== Apolipophorins (5572681), Aedes aegypti ==

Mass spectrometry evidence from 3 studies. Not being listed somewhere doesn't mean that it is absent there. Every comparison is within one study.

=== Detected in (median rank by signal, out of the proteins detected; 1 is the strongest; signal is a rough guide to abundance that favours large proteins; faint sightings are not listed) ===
- larva — no. 15 of 860 (1 study)
- adult female — no. 42 of 450 (1 study)
- testis (Aedes aegypti with Wolbachia pipientis) — no. 130 of 2400 (1 study)
- embryo (Aedes aegypti with Wolbachia pipientis) — no. 100 of 1000 (1 study)

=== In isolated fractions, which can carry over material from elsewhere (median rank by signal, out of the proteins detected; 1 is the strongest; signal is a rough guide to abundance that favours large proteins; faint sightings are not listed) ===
- ovarian follicle, eggshell — no. 20 of 220 (1 study)